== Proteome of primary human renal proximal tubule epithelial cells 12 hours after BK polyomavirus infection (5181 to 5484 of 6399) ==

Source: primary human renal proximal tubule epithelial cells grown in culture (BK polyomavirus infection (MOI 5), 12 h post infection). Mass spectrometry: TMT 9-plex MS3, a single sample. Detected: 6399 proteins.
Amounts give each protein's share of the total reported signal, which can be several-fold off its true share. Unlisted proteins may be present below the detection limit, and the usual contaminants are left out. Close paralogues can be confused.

gene	protein	abundance (ppm)
IMP4	U3 small nucleolar ribonucleoprotein protein IMP4	18
MYO15A	Unconventional myosin-XV	18
RAB8B	Ras-related protein Rab-8B	18
LTV1	Protein LTV1 homolog	18
MAPK6	Mitogen-activated protein kinase 6	18
SDE2	Splicing regulator SDE2	18
CARD11	Caspase recruitment domain-containing protein 11	18
ZDHHC13	Palmitoyltransferase ZDHHC13	18
PFKFB4	6-phosphofructo-2-kinase/fructose-2,6-bisphosphatase 4	18
TPP1	Tripeptidyl-peptidase 1	18
USP32	Ubiquitin carboxyl-terminal hydrolase 32	18
B3GAT3	Galactosylgalactosylxylosylprotein 3-beta-glucuronosyltransferase 3	18
HUS1	Checkpoint protein HUS1	18
TRIM13	E3 ubiquitin-protein ligase TRIM13	18
ARL13B	ADP-ribosylation factor-like protein 13B	18
TNIP1	TNFAIP3-interacting protein 1	18
NUDT19	Acyl-coenzyme A diphosphatase NUDT19	18
VPS37B	Vacuolar protein sorting-associated protein 37B	18
FAM171A1	Protein FAM171A1	18
GDPGP1	GDP-D-glucose phosphorylase 1	18
SNIP1	Smad nuclear-interacting protein 1	18
CCNDBP1	Cyclin-D1-binding protein 1	18
GABARAPL2	Gamma-aminobutyric acid receptor-associated protein-like 2	18
TMEM135	Transmembrane protein 135	18
SCD	Stearoyl-CoA desaturase	18
SLC39A8	Metal cation symporter ZIP8	18
TLK2	Serine/threonine-protein kinase tousled-like 2	18
TMED3	Transmembrane emp24 domain-containing protein 3	18
TRAM1	Translocating chain-associated membrane protein 1	18
PPP4R3B	Serine/threonine-protein phosphatase 4 regulatory subunit 3B	18
PTRHD1	Putative peptidyl-tRNA hydrolase PTRHD1	18
TENM2	Teneurin-2	18
PIAS2	E3 SUMO-protein ligase PIAS2	18
SLFN13	Schlafen family member 13	18
OTUD6B	Deubiquitinase OTUD6B	18
PAAT	ATPase PAAT	18
POLR2C	DNA-directed RNA polymerase II subunit RPB3	18
WDR20	WD repeat-containing protein 20	18
DPY30	Protein dpy-30 homolog	18
IRAK2	Interleukin-1 receptor-associated kinase-like 2	18
ING1	Inhibitor of growth protein 1	18
ZNF280D	Zinc finger protein 280D	18
GUCY1B3	Guanylate cyclase soluble subunit beta-1	18
MVK	Mevalonate kinase	18
POLE3	DNA polymerase epsilon subunit 3	18
MRPL47	Large ribosomal subunit protein uL29m	18
TRIAP1	TP53-regulated inhibitor of apoptosis 1	18
RFFL	E3 ubiquitin-protein ligase rififylin	18
TMEM87A	Transmembrane protein 87A	18
CCDC51	Mitochondrial potassium channel	18
PEX5	Peroxisomal targeting signal 1 receptor	18
COQ10B	Coenzyme Q-binding protein COQ10 homolog B, mitochondrial	18
CAMK1	Calcium/calmodulin-dependent protein kinase type 1	18
RING1	E3 ubiquitin-protein ligase RING1	18
PEX7	Peroxisomal targeting signal 2 receptor	18
PDLIM4	PDZ and LIM domain protein 4	18
WFS1	Wolframin	18
RBBP8	DNA endonuclease RBBP8	18
AFAP1	Actin filament-associated protein 1	18
BRD9	Bromodomain-containing protein 9	18
AMPD3	AMP deaminase 3	17
MIER1	Mesoderm induction early response protein 1	17
GPSM1	G-protein-signaling modulator 1	17
AKR1C1	Aldo-keto reductase family 1 member C1	17
SCAI	Protein SCAI	17
LAMA4	Laminin subunit alpha-4	17
MAP3K1	Mitogen-activated protein kinase kinase kinase 1	17
CRACD	Capping protein-inhibiting regulator of actin dynamics	17
GAREM1	GRB2-associated and regulator of MAPK protein 1	17
TASP1	Threonine aspartase 1	17
CDK6	Cyclin-dependent kinase 6	17
NRBF2	Nuclear receptor-binding factor 2	17
CEP112	Centrosomal protein of 112 kDa	17
NQO2	Ribosyldihydronicotinamide dehydrogenase [quinone]	17
RPL37	Large ribosomal subunit protein eL37	17
CSNK1E	Casein kinase I isoform epsilon	17
ABCB6	ATP-binding cassette sub-family B member 6	17
EFNB1	Ephrin-B1	17
OSTC	Oligosaccharyltransferase complex subunit OSTC	17
IPO11	Importin-11	17
NIN	Ninein	17
POLR3F	DNA-directed RNA polymerase III subunit RPC6	17
PDSS1	All trans-polyprenyl-diphosphate synthase PDSS1	17
WWC2	Protein WWC2	17
RAB11FIP2	Rab11 family-interacting protein 2	17
HAUS3	HAUS augmin-like complex subunit 3	17
SELENOH	Selenoprotein H	17
SCAPER	S phase cyclin A-associated protein in the endoplasmic reticulum	17
SLC25A30	Kidney mitochondrial carrier protein 1	17
TECPR2	Tectonin beta-propeller repeat-containing protein 2	17
ENTR1	Endosome-associated-trafficking regulator 1	17
SRSF10	Serine/arginine-rich splicing factor 10	17
SGF29	SAGA-associated factor 29	17
GLRX2	Glutaredoxin-2, mitochondrial	17
HERC1	Probable E3 ubiquitin-protein ligase HERC1	17
RNGTT	mRNA-capping enzyme	17
SLC11A2	Natural resistance-associated macrophage protein 2	17
ZFP36L1	mRNA decay activator protein ZFP36L1	17
ARL2	ADP-ribosylation factor-like protein 2	17
NCOA6	Nuclear receptor coactivator 6	17
CEP131	Centrosomal protein of 131 kDa	17
PLPP1	Phospholipid phosphatase 1	17
LRCH4	Leucine-rich repeat and calponin homology domain-containing protein 4	17
NSMAF	Protein FAN	17
NCOA2	Nuclear receptor coactivator 2	17
NEIL2	Endonuclease 8-like 2	17
CCDC102A	Coiled-coil domain-containing protein 102A	17
TMEM165	Putative divalent cation/proton antiporter TMEM165	17
ENPP1	Ectonucleotide pyrophosphatase/phosphodiesterase family member 1	17
MPG	DNA-3-methyladenine glycosylase	17
NDUFV2	NADH dehydrogenase [ubiquinone] flavoprotein 2, mitochondrial	17
RGPD5	RANBP2-like and GRIP domain-containing protein 5/6	17
AAGAB	Alpha- and gamma-adaptin-binding protein p34	17
TMEM70	Transmembrane protein 70, mitochondrial	17
WBP2	WW domain-binding protein 2	17
MNAT1	CDK-activating kinase assembly factor MAT1	17
SLC2A13	Proton myo-inositol cotransporter	17
SLC35B3	Adenosine 3'-phospho 5'-phosphosulfate transporter 2	17
SCAMP2	Secretory carrier-associated membrane protein 2	17
ACP1	Low molecular weight phosphotyrosine protein phosphatase	17
FRS2	Fibroblast growth factor receptor substrate 2	17
PJA2	E3 ubiquitin-protein ligase Praja-2	17
ZBTB20	Zinc finger and BTB domain-containing protein 20	17
CARHSP1	Calcium-regulated heat-stable protein 1	17
RASEF	Ras and EF-hand domain-containing protein	17
PIGO	GPI ethanolamine phosphate transferase 3, catalytic subunit	17
ZNF143	Zinc finger protein 143	17
DNAJB9	DnaJ homolog subfamily B member 9	17
ZNF451	E3 SUMO-protein ligase ZNF451	17
PFKFB2	6-phosphofructo-2-kinase/fructose-2,6-bisphosphatase 2	17
SH3BP5L	SH3 domain-binding protein 5-like	17
TRIM26	Tripartite motif-containing protein 26	17
DOK1	Docking protein 1	17
IPO8	Importin-8	17
RWDD4	RWD domain-containing protein 4	17
CTNNBIP1	Beta-catenin-interacting protein 1	17
PFDN4	Prefoldin subunit 4	17
HSD17B7	3-keto-steroid reductase/17-beta-hydroxysteroid dehydrogenase 7	16
CRABP2	Cellular retinoic acid-binding protein 2	16
FAM20C	Extracellular serine/threonine protein kinase FAM20C	16
RPL36AL	Ribosomal protein eL42-like	16
MRPL18	Large ribosomal subunit protein uL18m	16
TSC22D3	TSC22 domain family protein 3	16
SYNJ2	Synaptojanin-2	16
DDX3Y	ATP-dependent RNA helicase DDX3Y	16
COMMD8	COMM domain-containing protein 8	16
AGAP3	Arf-GAP with GTPase, ANK repeat and PH domain-containing protein 3	16
LYSMD2	LysM and putative peptidoglycan-binding domain-containing protein 2	16
CPS1	Carbamoyl-phosphate synthase [ammonia], mitochondrial	16
NCAPH	Condensin complex subunit 2	16
ITPRIPL2	Inositol 1,4,5-trisphosphate receptor-interacting protein-like 2	16
TRIM3	Tripartite motif-containing protein 3	16
ALMS1	Centrosome-associated protein ALMS1	16
PARL	Presenilin-associated rhomboid-like protein, mitochondrial	16
NPTXR	Neuronal pentraxin receptor	16
CRY1	Cryptochrome-1	16
DYNC2LI1	Cytoplasmic dynein 2 light intermediate chain 1	16
FAM83B	Protein FAM83B	16
TLK1	Serine/threonine-protein kinase tousled-like 1	16
BNIP3L	BCL2/adenovirus E1B 19 kDa protein-interacting protein 3-like	16
CPNE8	Copine-8	16
MOSPD1	Motile sperm domain-containing protein 1	16
AKAP10	A-kinase anchor protein 10, mitochondrial	16
KGD4	Alpha-ketoglutarate dehydrogenase component 4	16
CCDC88C	Protein Daple	16
HDAC6	Histone deacetylase 6	16
RAB12	Ras-related protein Rab-12	16
SORBS1	Sorbin and SH3 domain-containing protein 1	16
FBXO6	F-box only protein 6	16
SEC22A	Vesicle-trafficking protein SEC22a	16
STX6	Syntaxin-6	16
TTC19	Tetratricopeptide repeat protein 19, mitochondrial	16
VPS37C	Vacuolar protein sorting-associated protein 37C	16
SEL1L3	Protein sel-1 homolog 3	16
MED29	Mediator of RNA polymerase II transcription subunit 29	16
ARHGEF40	Rho guanine nucleotide exchange factor 40	16
DCLK1	Serine/threonine-protein kinase DCLK1	16
TAF10	Transcription initiation factor TFIID subunit 10	16
MBD3	Methyl-CpG-binding domain protein 3	16
FIGNL1	Fidgetin-like protein 1	16
C19orf53	Leydig cell tumor 10 kDa protein homolog	16
GUF1	Translation factor GUF1, mitochondrial	16
GET1	Guided entry of tail-anchored proteins factor 1	16
ARHGEF6	Rho guanine nucleotide exchange factor 6	16
COL1A1	Collagen alpha-1(I) chain	16
YRDC	Threonylcarbamoyl-AMP synthase	16
GPR89B	Golgi pH regulator B	16
CDC26	Anaphase-promoting complex subunit CDC26	16
DHX8	ATP-dependent RNA helicase DHX8	16
USP9Y	Ubiquitin carboxyl-terminal hydrolase 9Y	16
CENPH	Centromere protein H	16
ARK2N	Protein ARK2N	16
MGST1	Microsomal glutathione S-transferase 1	16
TMEM51	Transmembrane protein 51	16
ROMO1	Reactive oxygen species modulator 1	16
PCDHGB5	Protocadherin gamma-B5	16
ZNF830	Zinc finger protein 830	16
Mgu	Uroporphyrinogen-III synthase	16
MKLN1	Muskelin	16
ZFP36L2	mRNA decay activator protein ZFP36L2	16
QRSL1	Glutamyl-tRNA(Gln) amidotransferase subunit A, mitochondrial	16
GTPBP2	GTP-binding protein 2	16
FAAP100	Fanconi anemia core complex-associated protein 100	16
DCAF7	DDB1- and CUL4-associated factor 7	16
SLC25A21	Mitochondrial 2-oxodicarboxylate carrier	16
NECTIN2	Nectin-2	16
KAT8	Histone acetyltransferase KAT8	16
KLHL7	Kelch-like protein 7	16
FAF2	FAS-associated factor 2	16
CDC16	Cell division cycle protein 16 homolog	16
TERF2	Telomeric repeat-binding factor 2	16
COA5	Cytochrome c oxidase assembly factor 5	16
AGFG2	Arf-GAP domain and FG repeat-containing protein 2	16
KIF3C	Kinesin-like protein KIF3C	15
CREBBP	CREB-binding protein	15
ZC3H12C	Probable ribonuclease ZC3H12C	15
CLNS1A	Methylosome subunit pICln	15
NCOA3	Nuclear receptor coactivator 3	15
MTARC1	Mitochondrial amidoxime-reducing component 1	15
PRPF39	Pre-mRNA-processing factor 39	15
TACSTD2	Tumor-associated calcium signal transducer 2	15
LIMK1	LIM domain kinase 1	15
SIL1	Nucleotide exchange factor SIL1	15
SPAG5	Sperm-associated antigen 5	15
RMND1	Required for meiotic nuclear division protein 1 homolog	15
CDC42EP3	Cdc42 effector protein 3	15
SH3BP2	SH3 domain-binding protein 2	15
CBX8	Chromobox protein homolog 8	15
UBQLN4	Ubiquilin-4	15
AHDC1	Transcription factor Gibbin	15
NAA38	N-alpha-acetyltransferase 38, NatC auxiliary subunit	15
VHL	von Hippel-Lindau disease tumor suppressor	15
SHC1	SHC-transforming protein 1	15
RPLP1	Large ribosomal subunit protein P1	15
PDCD2L	Programmed cell death protein 2-like	15
DERPC	Decreased expression in renal and prostate cancer protein	15
ARMC9	LisH domain-containing protein ARMC9	15
GTPBP6	Putative GTP-binding protein 6	15
RIOK1	Serine/threonine-protein kinase RIO1	15
YEATS4	YEATS domain-containing protein 4	15
GRAMD4	GRAM domain-containing protein 4	15
ODC1	Ornithine decarboxylase	15
PDE6D	Retinal rod rhodopsin-sensitive cGMP 3',5'-cyclic phosphodiesterase subunit delta	15
NOL3	Nucleolar protein 3	15
THOC7	THO complex subunit 7	15
TARBP1	tRNA (guanosine(18)-2'-O)-methyltransferase TARBP1	15
CDCA8	Borealin	15
NUS1	Dehydrodolichyl diphosphate synthase complex subunit NUS1	15
RBM15B	Putative RNA-binding protein 15B	15
PHC2	Polyhomeotic-like protein 2	15
ZNF740	Zinc finger protein 740	15
TRADD	Tumor necrosis factor receptor type 1-associated DEATH domain protein	15
NAT1	Arylamine N-acetyltransferase 1	15
NDUFAF5	Arginine-hydroxylase NDUFAF5, mitochondrial	15
NSD3	Histone-lysine N-methyltransferase NSD3	15
RBMX2	RNA-binding motif protein, X-linked 2	15
SLC25A40	Mitochondrial glutathione transporter SLC25A40	15
ALDH8A1	2-aminomuconic semialdehyde dehydrogenase	15
DPH2	2-(3-amino-3-carboxypropyl)histidine synthase subunit 2	15
ITPKA	Inositol-trisphosphate 3-kinase A	15
TASOR2	Protein TASOR 2	15
UBE2C	Ubiquitin-conjugating enzyme E2 C	15
LRP2	Low-density lipoprotein receptor-related protein 2	15
IL32	Interleukin-32	15
PDLIM3	PDZ and LIM domain protein 3	15
BORCS7	BLOC-1-related complex subunit 7	15
LRRN4	Leucine-rich repeat neuronal protein 4	15
CAND2	Cullin-associated NEDD8-dissociated protein 2	15
PI4K2B	Phosphatidylinositol 4-kinase type 2-beta	15
CMTM3	CKLF-like MARVEL transmembrane domain-containing protein 3	15
GPT2	Alanine aminotransferase 2	15
ALKBH6	Probable RNA/DNA demethylase ALKBH6	15
FAM76B	Protein FAM76B	15
NHEJ1	Non-homologous end-joining factor 1	15
HDAC3	Histone deacetylase 3	15
MINDY1	Ubiquitin carboxyl-terminal hydrolase MINDY-1	15
CHKB	Choline/ethanolamine kinase	15
ZFAND3	AN1-type zinc finger protein 3	15
YJU2	Splicing factor YJU2	15
NOVA1	RNA-binding protein Nova-1	15
PRUNE1	Exopolyphosphatase PRUNE1	15
SLC2A1	Solute carrier family 2, facilitated glucose transporter member 1	15
CAPS	Calcyphosin	15
HDGFL3	Hepatoma-derived growth factor-related protein 3	15
PARP2	Poly [ADP-ribose] polymerase 2	14
TLE1	Transducin-like enhancer protein 1	14
NAXD	ATP-dependent (S)-NAD(P)H-hydrate dehydratase	14
UNG	Uracil-DNA glycosylase	14
RNLS	Renalase	14
HOXB8	Homeobox protein Hox-B8	14
CBR4	3-oxoacyl-[acyl-carrier-protein] reductase	14
ZNF827	Zinc finger protein 827	14
ARMC6	Armadillo repeat-containing protein 6	14
CDK5RAP2	CDK5 regulatory subunit-associated protein 2	14
FBXO38	F-box only protein 38	14
TYW5	tRNA wybutosine-synthesizing protein 5	14
GALM	Galactose mutarotase	14
EPB41L4A	Band 4.1-like protein 4A	14
OCLN	Occludin	14
RAB3D	Ras-related protein Rab-3D	14
MLLT3	Protein AF-9	14
MCC	Colorectal mutant cancer protein	14
CDK8	Cyclin-dependent kinase 8	14
ASDURF	ASNSD1 upstream open reading frame protein	14